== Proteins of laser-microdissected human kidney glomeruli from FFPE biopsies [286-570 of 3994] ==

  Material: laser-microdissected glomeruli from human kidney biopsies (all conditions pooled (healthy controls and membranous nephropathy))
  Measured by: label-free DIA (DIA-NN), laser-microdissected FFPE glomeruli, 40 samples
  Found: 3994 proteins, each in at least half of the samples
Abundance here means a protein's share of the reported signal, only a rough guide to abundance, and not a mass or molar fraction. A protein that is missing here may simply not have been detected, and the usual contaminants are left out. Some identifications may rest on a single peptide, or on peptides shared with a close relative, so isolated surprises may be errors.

286. Proteasome subunit alpha type-5 (PSMA5); 0.058%
287. Galectin-3-binding protein (LGALS3BP); 0.057%
288. Ras GTPase-activating-like protein IQGAP1 (IQGAP1); 0.057%
289. Calpain-1 catalytic subunit (CAPN1); 0.057%
290. Serotransferrin (TF); 0.056%
291. ATP synthase F(0) complex subunit e, mitochondrial (ATP5ME); 0.056%
292. Large ribosomal subunit protein eL29 (RPL29); 0.056%
293. Phosphatidylethanolamine-binding protein 1 (PEBP1); 0.056%
294. Heterochromatin protein 1-binding protein 3 (HP1BP3); 0.055%
295. Alpha-2-macroglobulin (A2M); 0.055%
296. Profilin-2 (PFN2); 0.055%
297. Small ribosomal subunit protein uS13 (RPS18); 0.055%
298. Proteasome subunit beta type-1 (PSMB1); 0.055%
299. Small ribosomal subunit protein uS8 (RPS15A); 0.054%
300. Hydroxyacyl-coenzyme A dehydrogenase, mitochondrial (HADH); 0.054%
301. Cytochrome c oxidase subunit 7A2, mitochondrial (COX7A2); 0.054%
302. C4b-binding protein alpha chain (C4BPA); 0.053%
303. Histone H1.10 (H1-10); 0.053%
304. Actin-related protein 3 (ACTR3); 0.053%
305. Non-selective voltage-gated ion channel VDAC1 (VDAC1); 0.053%
306. Cysteine-rich protein 2 (CRIP2); 0.053%
307. Glutathione peroxidase 1 (GPX1); 0.052%
308. Protein-glutamine gamma-glutamyltransferase 2 (TGM2); 0.052%
309. Small ribosomal subunit protein eS24 (RPS24); 0.052%
310. Tubulin polymerization-promoting protein family member 3 (TPPP3); 0.052%
311. Pyruvate dehydrogenase E1 component subunit alpha, somatic form, mitochondrial (PDHA1); 0.052%
312. Superoxide dismutase [Mn], mitochondrial (SOD2); 0.051%
313. Neurofascin (NFASC); 0.051%
314. Dihydropyrimidinase (DPYS); 0.051%
315. Microtubule-associated protein 4 (MAP4); 0.051%
316. Palladin (PALLD); 0.051%
317. Tubulin beta-2A chain (TUBB2A); 0.051%
318. Transaldolase (TALDO1); 0.051%
319. Bleomycin hydrolase (BLMH); 0.05%
320. D-dopachrome decarboxylase (DDT); 0.05%
321. NADH dehydrogenase [ubiquinone] flavoprotein 2, mitochondrial (NDUFV2); 0.049%
322. PDZ and LIM domain protein 7 (PDLIM7); 0.049%
323. Vesicular integral-membrane protein VIP36 (LMAN2); 0.049%
324. Ras-related protein Rab-10 (RAB10); 0.049%
325. Septin-7 (SEPTIN7); 0.049%
326. DNA repair nuclease/redox regulator APEX1 (APEX1); 0.049%
327. PDZ and LIM domain protein 5 (PDLIM5); 0.048%
328. Barrier-to-autointegration factor (BANF1); 0.048%
329. Activated RNA polymerase II transcriptional coactivator p15 (SUB1); 0.048%
330. Serine/arginine-rich splicing factor 1 (SRSF1); 0.048%
331. F-actin-capping protein subunit beta (CAPZB); 0.048%
332. EMILIN-1 (EMILIN1); 0.048%
333. Sulfide:quinone oxidoreductase, mitochondrial (SQOR); 0.047%
334. Heterogeneous nuclear ribonucleoprotein R (HNRNPR); 0.047%
335. Small ribosomal subunit protein eS7 (RPS7); 0.047%
336. Annexin A4 (ANXA4); 0.047%
337. Large ribosomal subunit protein eL27 (RPL27); 0.047%
338. Small ribosomal subunit protein uS12 (RPS23); 0.046%
339. Haptoglobin (HP); 0.046%
340. Peptidyl-prolyl cis-trans isomerase FKBP1A (FKBP1A); 0.046%
341. Flavin reductase (NADPH) (BLVRB); 0.046%
342. Proteasome activator complex subunit 2 (PSME2); 0.045%
343. Peroxisomal multifunctional enzyme type 2 (HSD17B4); 0.045%
344. Transketolase (TKT); 0.045%
345. Ubiquitin-conjugating enzyme E2 L3 (UBE2L3); 0.045%
346. X-ray repair cross-complementing protein 5 (XRCC5); 0.045%
347. Glutamate dehydrogenase 1, mitochondrial (GLUD1); 0.045%
348. Adapter SH3BGRL (SH3BGRL); 0.045%
349. Calpain-2 catalytic subunit (CAPN2); 0.044%
350. Glia-derived nexin (SERPINE2); 0.044%
351. Large ribosomal subunit protein eL8 (RPL7A); 0.044%
352. Aldehyde dehydrogenase 1A1 (ALDH1A1); 0.044%
353. Large ribosomal subunit protein uL6 (RPL9); 0.043%
354. Leukocyte surface antigen CD47 (CD47); 0.042%
355. Tubulin alpha-4A chain (TUBA4A); 0.042%
356. Apolipoprotein A-IV (APOA4); 0.042%
357. Proteasome subunit beta type-2 (PSMB2); 0.041%
358. Trifunctional enzyme subunit alpha, mitochondrial (HADHA); 0.041%
359. Clathrin light chain B (CLTB); 0.041%
360. Carbonic anhydrase 1 (CA1); 0.041%
361. NADH-ubiquinone oxidoreductase 75 kDa subunit, mitochondrial (NDUFS1); 0.041%
362. Poly(rC)-binding protein 1 (PCBP1); 0.041%
363. Rho GDP-dissociation inhibitor 1 (ARHGDIA); 0.04%
364. GTP:AMP phosphotransferase AK3, mitochondrial (AK3); 0.04%
365. Small nuclear ribonucleoprotein Sm D3 (SNRPD3); 0.04%
366. Elongation factor 1-gamma (EEF1G); 0.039%
367. SH3 domain-binding glutamic acid-rich-like protein 3 (SH3BGRL3); 0.039%
368. 4-trimethylaminobutyraldehyde dehydrogenase (ALDH9A1); 0.039%
369. Proteasome activator complex subunit 1 (PSME1); 0.039%
370. Protein disulfide-isomerase A6 (PDIA6); 0.039%
371. Small ribosomal subunit protein uS15 (RPS13); 0.039%
372. Cystatin-B (CSTB); 0.038%
373. Fructose-1,6-bisphosphatase isozyme 2 (FBP2); 0.038%
374. Purine nucleoside phosphorylase (PNP); 0.038%
375. T-complex protein 1 subunit gamma (CCT3); 0.038%
376. ATP synthase peripheral stalk subunit OSCP, mitochondrial (ATP5PO); 0.037%
377. Transforming growth factor beta-1-induced transcript 1 protein (TGFB1I1); 0.037%
378. Myosin-10 (MYH10); 0.037%
379. 6-phosphogluconolactonase (PGLS); 0.037%
380. Cullin-associated NEDD8-dissociated protein 1 (CAND1); 0.036%
381. Small ribosomal subunit protein eS1 (RPS3A); 0.036%
382. 4-aminobutyrate aminotransferase, mitochondrial (ABAT); 0.036%
383. Ketohexokinase (KHK); 0.036%
384. Polypyrimidine tract-binding protein 1 (PTBP1); 0.036%
385. Dolichyl-diphosphooligosaccharide--protein glycosyltransferase 48 kDa subunit (DDOST); 0.035%
386. Major vault protein (MVP); 0.035%
387. Cytochrome c oxidase subunit 5A, mitochondrial (COX5A); 0.035%
388. Tropomyosin beta chain (TPM2); 0.035%
389. Succinate--CoA ligase [ADP/GDP-forming] subunit alpha, mitochondrial (SUCLG1); 0.035%
390. Titin (TTN); 0.034%
391. Rho GTPase-activating protein 1 (ARHGAP1); 0.034%
392. F-actin-capping protein subunit alpha-2 (CAPZA2); 0.034%
393. Vacuolar protein sorting-associated protein 35 (VPS35); 0.034%
394. Zinc finger protein 185 (ZNF185); 0.034%
395. Unconventional myosin-Ib (MYO1B); 0.033%
396. Serpin B6 (SERPINB6); 0.033%
397. Galactose mutarotase (GALM); 0.033%
398. Protein S100-A11 (S100A11); 0.033%
399. Calponin-3 (CNN3); 0.032%
400. Dihydropyrimidinase-related protein 5 (DPYSL5); 0.032%
401. Proteasome subunit beta type-6 (PSMB6); 0.032%
402. Putative hydrolase DDAH2 (DDAH2); 0.032%
403. Signal transducer and activator of transcription 1-alpha/beta (STAT1); 0.032%
404. Adenosylhomocysteinase (AHCY); 0.032%
405. Very long-chain specific acyl-CoA dehydrogenase, mitochondrial (ACADVL); 0.032%
406. Translocon-associated protein subunit delta (SSR4); 0.032%
407. ATP synthase peripheral stalk subunit b, mitochondrial (ATP5PB); 0.031%
408. ADP/ATP translocase 3 (SLC25A6); 0.031%
409. N(G),N(G)-dimethylarginine dimethylaminohydrolase 1 (DDAH1); 0.031%
410. Diamine oxidase [copper-containing] (AOC1); 0.031%
411. Thymocyte nuclear protein 1 (THYN1); 0.031%
412. Myosin light chain kinase, smooth muscle (MYLK); 0.03%
413. Lumican (LUM); 0.03%
414. Biglycan (BGN); 0.03%
415. Ubiquitin-like FUBI-ribosomal protein eS30 fusion protein (FAU); 0.029%
416. Actin-related protein 2/3 complex subunit 1A (ARPC1A); 0.029%
417. PDZ and LIM domain protein 1 (PDLIM1); 0.029%
418. Inorganic pyrophosphatase (PPA1); 0.028%
419. Periostin (POSTN); 0.028%
420. Arginase-1 (ARG1); 0.028%
421. Large ribosomal subunit protein eL24 (RPL24); 0.028%
422. Choline transporter-like protein 2 (SLC44A2); 0.028%
423. Phospholipid phosphatase 3 (PLPP3); 0.027%
424. Protein S100-A9 (S100A9); 0.027%
425. ATP-dependent RNA helicase DDX1 (DDX1); 0.027%
426. Prostaglandin reductase 1 (PTGR1); 0.027%
427. Stress-induced-phosphoprotein 1 (STIP1); 0.027%
428. Phosphoglycerate mutase 1 (PGAM1); 0.027%
429. Large ribosomal subunit protein eL28 (RPL28); 0.026%
430. Nebulette (NEBL); 0.026%
431. Large ribosomal subunit protein eL33 (RPL35A); 0.026%
432. Aldo-keto reductase family 1 member A1 (AKR1A1); 0.026%
433. Apoptosis-inducing factor 1, mitochondrial (AIFM1); 0.025%
434. High mobility group protein B1 (HMGB1); 0.025%
435. Large ribosomal subunit protein uL14 (RPL23); 0.025%
436. Alpha-actinin-1 (ACTN1); 0.025%
437. Keratin, type I cytoskeletal 18 (KRT18); 0.025%
438. NADH dehydrogenase [ubiquinone] 1 alpha subcomplex subunit 13 (NDUFA13); 0.024%
439. Annexin A7 (ANXA7); 0.024%
440. EH domain-containing protein 1 (EHD1); 0.024%
441. Mitogen-activated protein kinase 1 (MAPK1); 0.024%
442. Amine oxidase [flavin-containing] B (MAOB); 0.024%
443. Cytosolic 10-formyltetrahydrofolate dehydrogenase (ALDH1L1); 0.024%
444. 1-acyl-sn-glycerol-3-phosphate acyltransferase alpha (AGPAT1); 0.023%
445. Beta-2-microglobulin (B2M); 0.023%
446. Acid ceramidase (ASAH1); 0.023%
447. Elongation factor 1-delta (EEF1D); 0.023%
448. Isocitrate dehydrogenase [NADP], mitochondrial (IDH2); 0.023%
449. Actin-related protein 2/3 complex subunit 3 (ARPC3); 0.023%
450. Ras suppressor protein 1 (RSU1); 0.023%
451. Calreticulin (CALR); 0.023%
452. Intercellular adhesion molecule 1 (ICAM1); 0.023%
453. Electron transfer flavoprotein subunit alpha, mitochondrial (ETFA); 0.023%
454. Tenascin (TNC); 0.023%
455. Hepatoma-derived growth factor (HDGF); 0.022%
456. Myeloid-associated differentiation marker (MYADM); 0.022%
457. Isocitrate dehydrogenase [NADP] cytoplasmic (IDH1); 0.022%
458. Glutathione S-transferase 3, mitochondrial (MGST3); 0.022%
459. Aromatic-L-amino-acid decarboxylase (DDC); 0.022%
460. Band 3 anion transport protein (SLC4A1); 0.022%
461. Fumarylacetoacetase (FAH); 0.022%
462. Delta(3,5)-Delta(2,4)-dienoyl-CoA isomerase, mitochondrial (ECH1); 0.022%
463. UDP-glucuronosyltransferase 2B7 (UGT2B7); 0.022%
464. Phosphatidylinositol 3-kinase catalytic subunit type 3 (PIK3C3); 0.022%
465. Peptidyl-prolyl cis-trans isomerase FKBP2 (FKBP2); 0.022%
466. Copine-3 (CPNE3); 0.021%
467. Erlin-2 (ERLIN2); 0.021%
468. Vacuolar protein sorting-associated protein 26A (VPS26A); 0.021%
469. Low-density lipoprotein receptor-related protein 2 (LRP2); 0.021%
470. Ribosyldihydronicotinamide dehydrogenase [quinone] (NQO2); 0.02%
471. ADP/ATP translocase 1 (SLC25A4); 0.02%
472. Hexokinase-1 (HK1); 0.02%
473. Calpain small subunit 1 (CAPNS1); 0.019%
474. Transthyretin (TTR); 0.019%
475. 2,4-dienoyl-CoA reductase [(3E)-enoyl-CoA-producing], mitochondrial (DECR1); 0.019%
476. 3-ketoacyl-CoA thiolase, peroxisomal (ACAA1); 0.019%
477. Adenylate kinase isoenzyme 1 (AK1); 0.019%
478. Dihydropyrimidinase-related protein 3 (DPYSL3); 0.019%
479. 4'-phosphopantetheine phosphatase (PANK4); 0.019%
480. Large ribosomal subunit protein eL13 (RPL13); 0.019%
481. AP-2 complex subunit beta (AP2B1); 0.018%
482. V-type proton ATPase subunit B, brain isoform (ATP6V1B2); 0.018%
483. Dihydropteridine reductase (QDPR); 0.018%
484. Fibulin-5 (FBLN5); 0.018%
485. Superoxide dismutase [Cu-Zn] (SOD1); 0.018%
486. T-complex protein 1 subunit alpha (TCP1); 0.018%
487. Cathepsin Z (CTSZ); 0.017%
488. Glutathione S-transferase LANCL1 (LANCL1); 0.017%
489. Complement C4-A (C4A); 0.017%
490. Aldehyde dehydrogenase X, mitochondrial (ALDH1B1); 0.017%
491. Succinate--CoA ligase [GDP-forming] subunit beta, mitochondrial (SUCLG2); 0.017%
492. Lipoma-preferred partner (LPP); 0.017%
493. SLIT-ROBO Rho GTPase-activating protein 2 (SRGAP2); 0.016%
494. Cytoskeleton-associated protein 4 (CKAP4); 0.016%
495. Epoxide hydrolase 1 (EPHX1); 0.016%
496. Phosphoserine aminotransferase (PSAT1); 0.016%
497. Interleukin enhancer-binding factor 2 (ILF2); 0.016%
498. UTP--glucose-1-phosphate uridylyltransferase (UGP2); 0.015%
499. Glycogen phosphorylase, brain form (PYGB); 0.015%
500. Cytochrome b-c1 complex subunit 2, mitochondrial (UQCRC2); 0.015%
501. NAD(P)H dehydrogenase [quinone] 1 (NQO1); 0.015%
502. Coagulation factor IX (F9); 0.015%
503. Retinoic acid-induced protein 3 (GPRC5A); 0.015%
504. Bone marrow stromal antigen 2 (BST2); 0.014%
505. Septin-9 (SEPTIN9); 0.014%
506. Complement component C8 beta chain (C8B); 0.014%
507. Protein NipSnap homolog 2 (NIPSNAP2); 0.014%
508. E3 ubiquitin-protein ligase NEDD4-like (NEDD4L); 0.013%
509. Acyl-coenzyme A thioesterase MBLAC2 (MBLAC2); 0.013%
510. Tensin-3 (TNS3); 0.013%
511. Aminopeptidase B (RNPEP); 0.013%
512. Electron transfer flavoprotein subunit beta (ETFB); 0.013%
513. Ras association domain-containing protein 8 (RASSF8); 0.013%
514. Cytoplasmic aconitate hydratase (ACO1); 0.013%
515. Vinexin (SORBS3); 0.012%
516. MICOS complex subunit MIC60 (IMMT); 0.012%
517. Glycine N-acyltransferase (GLYAT); 0.012%
518. Ubiquitin carboxyl-terminal hydrolase isozyme L1 (UCHL1); 0.012%
519. Cofilin-1 (CFL1); 0.012%
520. Amine oxidase [copper-containing] 3 (AOC3); 0.012%
521. Complement component C8 gamma chain (C8G); 0.012%
522. Protein crumbs homolog 2 (CRB2); 0.012%
523. Pyruvate carboxylase, mitochondrial (PC); 0.012%
524. ATP-dependent RNA helicase A (DHX9); 0.012%
525. Mucin-like protein 1 (MUCL1); 0.012%
526. Glutaredoxin-1 (GLRX); 0.012%
527. Ras-related protein Rab-14 (RAB14); 0.012%
528. Probable ATP-dependent RNA helicase DDX17 (DDX17); 0.011%
529. Proteasome subunit alpha type-1 (PSMA1); 0.011%
530. Astrocytic phosphoprotein PEA-15 (PEA15); 0.011%
531. Protein disulfide-isomerase (P4HB); 0.011%
532. Tensin-1 (TNS1); 0.011%
533. Lambda-crystallin homolog (CRYL1); 0.011%
534. Apolipoprotein D (APOD); 0.011%
535. Immunoglobulin J chain (JCHAIN); 0.011%
536. Long-chain-fatty-acid--CoA ligase 1 (ACSL1); 0.011%
537. Complement component C8 alpha chain (C8A); 0.011%
538. Serine hydroxymethyltransferase, cytosolic (SHMT1); 0.011%
539. Proteasome subunit beta type-4 (PSMB4); 0.01%
540. Adenylate kinase 2, mitochondrial (AK2); 0.01%
541. Keratin, type I cytoskeletal 19 (KRT19); 0.01%
542. Pyridoxine-5'-phosphate oxidase (PNPO); 0.01%
543. Antithrombin-III (SERPINC1); 0.01%
544. Rho GDP-dissociation inhibitor 2 (ARHGDIB); 0.0098%
545. Complement component C7 (C7); 0.0096%
546. Four and a half LIM domains protein 1 (FHL1); 0.0093%
547. Glyoxylate reductase/hydroxypyruvate reductase (GRHPR); 0.0091%
548. Large ribosomal subunit protein uL11 (RPL12); 0.009%
549. HLA class I histocompatibility antigen, A alpha chain (HLA-A); 0.0088%
550. Succinate dehydrogenase [ubiquinone] iron-sulfur subunit, mitochondrial (SDHB); 0.0088%
551. Prohibitin-2 (PHB2); 0.0085%
552. Apolipoprotein(a) (LPA); 0.0084%
553. Fatty acid-binding protein, heart (FABP3); 0.0084%
554. Nucleophosmin (NPM1); 0.0083%
555. Cytochrome c (CYCS); 0.0081%
556. Proteasome subunit beta type-7 (PSMB7); 0.0081%
557. Glutathione hydrolase 5 proenzyme (GGT5); 0.008%
558. Citrate synthase, mitochondrial (CS); 0.0079%
559. Endoplasmic reticulum resident protein 29 (ERP29); 0.0079%
560. Ras-related protein Rab-35 (RAB35); 0.0078%
561. Synaptophysin-like protein 1 (SYPL1); 0.0077%
562. Aspartate--tRNA ligase, mitochondrial (DARS2); 0.0076%
563. Radixin (RDX); 0.0075%
564. Bifunctional epoxide hydrolase 2 (EPHX2); 0.0072%
565. Septin-11 (SEPTIN11); 0.0072%
566. Decorin (DCN); 0.0071%
567. Ubiquitin-conjugating enzyme E2 N (UBE2N); 0.0071%
568. Lactoylglutathione lyase (GLO1); 0.007%
569. Dehydrogenase/reductase SDR family member 6 (BDH2); 0.007%
570. Mitochondrial 2-oxoglutarate/malate carrier protein (SLC25A11); 0.0069%